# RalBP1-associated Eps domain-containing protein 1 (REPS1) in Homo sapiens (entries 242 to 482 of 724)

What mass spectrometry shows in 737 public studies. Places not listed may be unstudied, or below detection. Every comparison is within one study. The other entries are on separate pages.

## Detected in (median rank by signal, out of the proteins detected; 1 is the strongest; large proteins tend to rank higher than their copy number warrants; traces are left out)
* peripheral blood leukocytes; #2300 of 4100 (1 study)
* lung endothelial cells; #3300 of 8500 (1 study)
* HFFF-TERT fibroblasts (Homo sapiens with Vaccinia virus); #3000 of 6900 (2 studies, 2300 to 3700)
* lung; #3400 of 8800 (3 studies, 2900 to 3700)
* mobilized peripheral blood CD34+ cells; #3300 of 8300 (1 study)
* LX-2 cells; #3100 of 7300 (2 studies, 2100 to 4100)
* A1847 cells; #2400 of 4400 (1 study)
* liver endothelial cells; #3300 of 8400 (1 study)
* granulosa cells; #2600 of 5200 (2 studies, 1500 to 3700)
* embryonic stem cells; #3100 of 7200 (5 studies, 1900 to 4500)
* kidney endothelial cells; #3300 of 8500 (1 study)
* pluripotent stem cell-derived neurons; #2300 of 4100 (1 study)
* spleen; #2100 of 3200 (1 study)
* Caco-2 cells (Homo sapiens with Severe acute respiratory syndrome coronavirus 2); #2900 of 6300 (2 studies, 2700 to 3100)
* pancreatic tumor; #3300 of 8200 (2 studies, 3000 to 3700)
* HGEK-16 gingival keratinocytes (Homo sapiens with Aggregatibacter actinomycetemcomitans); #2100 of 3300 (1 study)
* T-ALL cells; #3200 of 7500 (1 study)
* aortic smooth muscle cells; #2700 of 5300 (1 study)
* EA.hy926 cells; #3300 of 7900 (2 studies, 3200 to 3400)
* colorectal cancer organoids; #2900 of 6200 (1 study)
* pancreatic duct-like organoids; #2700 of 5200 (2 studies, 2400 to 2900)
* cardiac endothelial cells; #3400 of 8400 (1 study)
* HFFF-TERT fibroblasts (Homo sapiens with human cytomegalovirus); #2800 of 5800 (1 study)
* MCF-7 cells; #3000 of 6600 (17 studies, middle half 2200 to 3200)
* NCI-H660 cells; #3600 of 9500 (1 study)
* pancreatic cancer cells; #3100 of 7000 (2 studies)
* perirhinal cortex; #2600 of 4900 (1 study)
* BxPC-3 cells; #2200 of 3400 (2 studies, 2100 to 2200)
* iPSC-derived astrocytes (Homo sapiens with JC polyomavirus); #3300 of 7600 (1 study)
* BT-20 cells; #2900 of 6000 (2 studies, 2300 to 3500)
* conventional CD4+ T cells; #2100 of 3000 (1 study)
* HFF-1 cells; #3200 of 7200 (2 studies, 3100 to 3300)
* fibroblasts (Homo sapiens with Human betaherpesvirus 5); #3100 of 6900 (1 study)
* iPSC-derived cardiac cells; #3100 of 6800 (1 study)
* temporal cortex; #2600 of 4800 (2 studies, 2400 to 2900)
* iPSC-derived cardiomyocytes; #3500 of 8600 (2 studies, 3400 to 3700)
* leukemic stem/progenitor cells; #3400 of 7800 (1 study)
* VCaP cells; #3200 of 7100 (1 study)
* HEK293A cells; #2500 of 4400 (1 study)
* CD4+CCR6+ T cells; #2700 of 5000 (1 study)
* Huh7 cells (Homo sapiens with MERS coronavirus); #3200 of 6900 (1 study)
* kidney tubulointerstitium; #3200 of 6800 (1 study)
* cerebral organoids; #3300 of 7500 (3 studies, 2300 to 3800)
* Huh7 cells; #3300 of 7500 (8 studies, middle half 3100 to 3800)
* breast tumor; #2700 of 4900 (3 studies, 2600 to 2800)
* SK-MEL-147 cells; #3500 of 8000 (1 study)
* OVCAR-3 cells; #3600 of 8700 (2 studies, 3400 to 3900)
* DKFZ-BT66 cells; #2900 of 5700 (1 study)
* HCCLM3 cells; #3000 of 5800 (1 study)
* liver spheroids; #3000 of 5900 (1 study)
* prostate cancer organoids; #3300 of 7100 (1 study)
* A673 cells; #3000 of 5900 (2 studies, 2800 to 3200)
* Hs 578T cells; #2900 of 5600 (2 studies, 1900 to 4000)
* coronary artery endothelial cells; #2700 of 4800 (2 studies, 2500 to 2900)
* BeWo b30 cells; #2500 of 4000 (1 study)
* bone marrow mesenchymal stromal cells; #3000 of 5800 (1 study)
* Caco-2 cells; #3300 of 6800 (3 studies, 3100 to 4400)
* trophoblast stem cells; #2800 of 5200 (2 studies, 1500 to 4200)
* SW480 cells; #3400 of 7400 (6 studies, 1900 to 4200)
* brain organoids (Homo sapiens with Oropouche virus); #2900 of 5200 (1 study)
* blood; #2300 of 3400 (1 study)
* HUVEC; #3400 of 7500 (4 studies, 3200 to 3600)
* neural progenitor cells; #3400 of 7300 (3 studies, 3300 to 3600)
* MDA-MB-231-LM2 cells; #3000 of 5600 (1 study)
* low-grade serous ovarian carcinoma cell lines; #2900 of 5500 (1 study)
* frontal cortex; #2600 of 4100 (3 studies, 2200 to 3700)
* T24 cells; #3500 of 7700 (2 studies, 3100 to 3900)
* microglia; #3400 of 7200 (1 study)
* low-grade serous ovarian cancer cells; #2300 of 3400 (1 study)
* glioblastoma cells; #3400 of 7200 (3 studies, 3000 to 4200)
* PNT1A cells; #2900 of 5300 (1 study)
* SK-N-BE(2) cells; #3200 of 6600 (2 studies, 3100 to 3400)
* iPSC-derived macrophages; #3400 of 7200 (2 studies, 3100 to 3700)
* 2-cell embryo; #3100 of 6100 (1 study)
* 143B cells; #2700 of 4500 (1 study)
* dermal fibroblasts; #3100 of 5800 (7 studies, 1900 to 4600)
* umbilical vein endothelial cells; #3100 of 5900 (2 studies, 2500 to 3700)
* kidney; #3200 of 6400 (1 study)
* H1299 cells; #3500 of 7500 (2 studies, 3100 to 3800)
* T cells; #2900 of 5100 (3 studies, 920 to 3500)
* A549-hACE2 cells (Homo sapiens with Severe acute respiratory syndrome coronavirus 2); #3300 of 6700 (1 study)
* A549-hACE2 cells; #3300 of 6700 (1 study)
* BT40 cells; #2800 of 4600 (1 study)
* WaGa cells (Homo sapiens with Merkel cell polyomavirus); #2600 of 4200 (1 study)
* brain microvascular endothelial cells; #3300 of 6500 (2 studies, 3100 to 3500)
* keratinocytes; #2700 of 4300 (3 studies, 2400 to 2700)
* double-positive cells; #3100 of 5800 (1 study)
* SU.86.86 cells; #3600 of 7900 (1 study)
* U251 cells; #3300 of 6600 (2 studies, 2800 to 3800)
* skin fibroblasts; #3100 of 5700 (3 studies, 1900 to 3600)
* blood outgrowth endothelial cells; #3700 of 8300 (1 study)
* A549 cells (Homo sapiens with Influenza A virus); #3800 of 8800 (2 studies, 3300 to 4300)
* DLD-1 cells; #2800 of 4600 (7 studies, 1200 to 3100)
* PANC-1 cells; #3500 of 7200 (4 studies, 3200 to 4200)
* lentoid bodies; #3800 of 8700 (1 study)
* HMC3 cells; #3700 of 8200 (1 study)
* dental pulp stem cells; #2700 of 4400 (1 study)
* gastric cancer cell lines; #3600 of 7500 (1 study)
* A549-ACE2 cells (Homo sapiens with Severe acute respiratory syndrome coronavirus 2); #3100 of 5700 (3 studies, 2300 to 3200)
* cortical organoids; #3000 of 5400 (2 studies, 2900 to 3200)
* foreskin fibroblasts; #3500 of 7200 (1 study)
* intestinal organoid monolayers (Homo sapiens with microbial community); #3300 of 6300 (1 study)
* brain; #2900 of 4900 (4 studies, 1700 to 3600)
* pluripotent stem cells; #3100 of 5600 (1 study)
* MEG-01 cells; #3600 of 7300 (2 studies, 2800 to 4300)
* HEK293 Flp-In cells; #3800 of 8400 (1 study)
* Panc 10.05 cells; #3100 of 5500 (1 study)
* OKF6/TERT1 cells; #2700 of 4100 (1 study)
* A2780 cells; #3600 of 7600 (2 studies, 3200 to 4000)
* OVCAR-8 cells; #3300 of 6300 (2 studies, 2900 to 3800)
* neurons; #3200 of 5800 (1 study)
* dermal lymphatic endothelial cells; #2900 of 4600 (1 study)
* Huh7 cells (Homo sapiens with SARS coronavirus); #3400 of 6500 (1 study)
* SW1463 cells; #3900 of 8600 (1 study)
* PC-3 cells; #3700 of 7500 (5 studies, 1400 to 3900)
* parietal cortex; #2600 of 3700 (1 study)
* ERα-CALUX cells; #2900 of 4700 (1 study)
* OPM-2 cells; #3800 of 8100 (1 study)
* KYSE-270 cells; #3900 of 8300 (1 study)
* metastatic pancreatic ductal adenocarcinoma tumor; #3600 of 7000 (1 study)
* NB1 cells; #3900 of 8300 (2 studies)
* blood neutrophils; #2900 of 4700 (2 studies, 2900 to 3000)
* iPSC-derived endothelial cells; #3500 of 6700 (1 study)
* Merkel cell carcinoma xenograft tumor (Homo sapiens with Mus musculus); #4400 of 11000 (1 study)
* Flp-In T-REx 293 cells; #3900 of 8300 (1 study)
* A549-ACE2 cells (Homo sapiens with Severe acute respiratory syndrome-related coronavirus); #3300 of 5700 (1 study)
* KM12SM cells; #3500 of 6700 (1 study)
* U-87 MG cells; #3800 of 7900 (2 studies, 3100 to 4600)
* cultured cancer cells; #4000 of 8300 (1 study)
* melanoma; #3700 of 7300 (1 study)
* midbrain organoids; #3400 of 6300 (1 study)
* T2 cells; #3000 of 4700 (1 study)
* NT2-D1 cells; #3000 of 4800 (1 study)
* GAMG cells; #3700 of 7000 (2 studies, 2900 to 4400)
* T-REx-293 cells; #3700 of 7100 (2 studies, 2800 to 4500)
* RCC4 cells; #3500 of 6300 (1 study)
* Huh1 cells; #3400 of 5900 (2 studies, 2500 to 4200)
* hESC-derived organoids; #3700 of 7200 (1 study)
* HPNE cells; #3100 of 4900 (1 study)
* bladder cancer cell lines; #3100 of 4900 (1 study)
* peripheral blood AML blasts; #3300 of 5500 (1 study)
* Calu-3 cells (Homo sapiens with Severe acute respiratory syndrome coronavirus 2); #3800 of 7400 (3 studies, 3400 to 4900)
* iPSC-derived astrocytes; #3600 of 6900 (3 studies, 350 to 3800)
* DAOY cells; #3700 of 7000 (1 study)
* HPAC cells; #3500 of 6100 (1 study)
* H4 cells; #3200 of 5100 (1 study)
* Huh7 xenograft tumor (Homo sapiens with Mus musculus); #2900 of 4400 (1 study)
* ovarian tumor; #3800 of 7300 (3 studies, 3500 to 4300)
* cultured adipocytes; #3400 of 6000 (1 study)
* transplanted colon organoids; #3000 of 4700 (1 study)
* peripheral blood leukemia cells; #3400 of 5600 (3 studies, 3300 to 3400)
* HUVEC-CS cells; #3400 of 5900 (1 study)
* T47D cells; #3500 of 6200 (2 studies, 3400 to 3600)
* hippocampal graft (Homo sapiens with Mus musculus); #3900 of 7600 (1 study)
* BT-474 cells; #3500 of 6100 (3 studies, 3500 to 3900)
* right atrium; #3300 of 5200 (2 studies, 3000 to 3500)
* myotubes; #3100 of 4800 (1 study)
* endothelial colony forming cells; #4100 of 8300 (1 study)
* liver metastasis; #3800 of 7000 (1 study)
* A549 cells; #3900 of 7300 (14 studies, middle half 2600 to 4100)
* pancreatic stellate cells; #2900 of 4200 (1 study)
* JeKo-1 cells; #3400 of 5500 (1 study)
* A375 cells; #3600 of 6200 (9 studies, middle half 3500 to 4000)
* AC16 cells (Homo sapiens with Severe acute respiratory syndrome coronavirus 2); #3000 of 4400 (1 study)
* SK-N-BE(2)-C cells; #3100 of 4700 (1 study)
* SUM159PT cells; #3400 of 5600 (5 studies, 2000 to 3700)
* SCaBER cells; #3400 of 5400 (1 study)
* OECM-1 cells; #3700 of 6700 (1 study)
* MIA PaCa-2 cells; #3800 of 6800 (5 studies, 2800 to 4500)
* CD4+ CAR-T cells; #3300 of 5100 (1 study)
* A549-ACE2 cells; #3500 of 5700 (3 studies, 2400 to 3500)
* liver; #3400 of 5400 (6 studies, 2900 to 3700)
* Ewing sarcoma cells; #3900 of 7300 (1 study)
* enteroids; #3700 of 6300 (1 study)
* GP2d cells; #3800 of 6700 (1 study)
* left ventricle; #3600 of 6100 (2 studies, 3300 to 3900)
* iPSC-derived midbrain progenitor cells; #3800 of 6700 (1 study)
* dentate gyrus; #3300 of 4900 (1 study)
* HFFF2 cells; #3800 of 6700 (1 study)
* HFF-1 cells (Homo sapiens with Human betaherpesvirus 5); #3300 of 5100 (1 study)
* head and neck squamous cell carcinoma tumor; #4500 of 9200 (1 study)
* LS174T cells; #3600 of 6000 (1 study)
* CD4+ T cells; #4100 of 7700 (2 studies, 3200 to 5100)
* hepatocytes; #3300 of 4800 (2 studies, 3000 to 3500)
* BE(2)-C cells; #4100 of 7400 (1 study)
* Capan-2 cells; #3300 of 4900 (1 study)
* monocyte-derived macrophages; #3600 of 5800 (4 studies, 3200 to 4100)
* DU145 cells; #3700 of 6200 (2 studies, 3600 to 3900)
* HMy2.C1R cells; #4200 of 7700 (1 study)
* kidney cortex; #3700 of 6200 (1 study)
* left atrium; #3500 of 5300 (1 study)
* articular chondrocytes; #4100 of 7200 (1 study)
* HepG2 cells; #4200 of 7800 (12 studies, middle half 3500 to 4500)
* proximal tubular epithelial cells; #3800 of 6400 (1 study)
* cholangiocytes; #4200 of 7500 (1 study)
* AC16 cells; #3900 of 6500 (2 studies)
* SK-N-BE(2) cells (Homo sapiens with Human alphaherpesvirus 3); #3600 of 5600 (1 study)
* Flp-In 293 cells; #4300 of 7700 (1 study)
* telencephalic organoids; #3700 of 5900 (1 study)
* patient-derived tumoroids; #4000 of 6600 (1 study)
* PEO1 cells; #3900 of 6300 (1 study)
* OV81.2 cells; #4200 of 7200 (1 study)
* LP-1 cells; #4400 of 8100 (1 study)
* K029A cells; #4000 of 6600 (1 study)
* HFFF2 cells (Homo sapiens with Human betaherpesvirus 5); #4100 of 6800 (1 study)
* Ewing sarcoma xenograft tumors (Homo sapiens with Mus musculus); #3700 of 5600 (1 study)
* cancer-associated fibroblasts; #4100 of 6700 (2 studies, 3600 to 4500)
* H441 cells; #4400 of 7700 (2 studies, 4000 to 4800)
* Calu-3 cells; #4400 of 7400 (2 studies, 3800 to 4900)
* astrocytes (Homo sapiens with Severe acute respiratory syndrome coronavirus 2); #3800 of 5600 (1 study)
* LNCaP cells; #4100 of 6400 (4 studies, 3300 to 4400)
* AsPC-1 cells; #4200 of 6700 (1 study)
* breast; #4000 of 5900 (1 study)
* myocardium; #4000 of 6000 (1 study)
* adrenal gland; #4200 of 6300 (3 studies, 2500 to 4200)
* skin tumor; #4200 of 6500 (1 study)
* sperm; #4300 of 6800 (2 studies, 3200 to 5500)
* KM12C cells; #4400 of 6800 (1 study)
* cardiac organoids; #4400 of 6600 (1 study)
* jejunal enterocytes; #4300 of 6200 (1 study)
* LPS141 cells; #4500 of 6600 (1 study)
* MelJuSo cells; #4600 of 6700 (1 study)
* synovial membrane; #4800 of 7000 (1 study)

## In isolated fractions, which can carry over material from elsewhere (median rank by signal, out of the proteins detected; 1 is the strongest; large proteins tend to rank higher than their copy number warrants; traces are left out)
* N/TERT keratinocytes, culture medium; #200 of 740 (1 study)
* Huh7 cells, cytoplasm; #630 of 5700 (1 study)
* HEK293 cells, nucleoplasm; #800 of 4000 (1 study)
* retina, lysis buffer extract; #900 of 4400 (1 study)
* hippocampus, lysis buffer extract; #890 of 4300 (1 study)
* HEK293T cells, extracellular vesicles; #1000 of 4200 (1 study)
* PC-3 cells, membranes; #1100 of 4600 (1 study)
* fibroblasts, organelles (Homo sapiens with Murine respirovirus); #1600 of 6700 (1 study)
* fibroblasts, organelles; #1700 of 6700 (1 study)
* fibroblasts, nucleus; #1800 of 6600 (1 study)
* fibroblasts, nucleus (Homo sapiens with Murine respirovirus); #1800 of 6600 (1 study)

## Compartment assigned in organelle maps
* cytosol (UniProt gives membrane and clathrin-coated pit); U2OS cells, NCI-H2009 cells, NCI-H727 cells
* cytosol, including cytoskeleton (UniProt gives membrane and clathrin-coated pit); HCC827 cells, U251 cells

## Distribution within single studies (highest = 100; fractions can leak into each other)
* embryoid bodies 100, induced pluripotent stem cells 86, foreskin fibroblasts 55
* RS4;11 cells 100, MM6 cells 96, EOL-1 cells 92, SKM-1 cells 80, down to HL-60 cells 37
* G-361 cells 100, A375 cells 65, RPMI-7951 cells 57, SK-MEL-1 cells 55, down to SK-MEL-3 cells 35
* COR-L24 cells 100, TT cells 47, SU.86.86 cells 31, KYSE-270 cells 25
* SNU-182 cells 100, HLF cells 83, SNU-387 cells 81, HLE cells 65, down to PH5CH hepatocytes 26